Title: C06A8.6 U2A'/phosphoprotein 32 family A C-terminal domain-containing protein in Caenorhabditis elegans

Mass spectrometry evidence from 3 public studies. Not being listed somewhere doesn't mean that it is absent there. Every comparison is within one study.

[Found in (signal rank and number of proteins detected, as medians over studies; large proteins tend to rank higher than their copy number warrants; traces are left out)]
whole animal | #2300 of 4300 (1 study)
young adult | #3300 of 4900 (1 study)

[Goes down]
1-day-old adult Caenorhabditis elegans wild-type worms; cisplatin (300 ug/ml, 6 h) vs untreated: 2.2× (n=4)
1-day-old adult Caenorhabditis elegans sek-1 mutant worms; cisplatin (300 ug/ml, 6 h) vs untreated, in sek-1 mutants: 2.2× (n=4)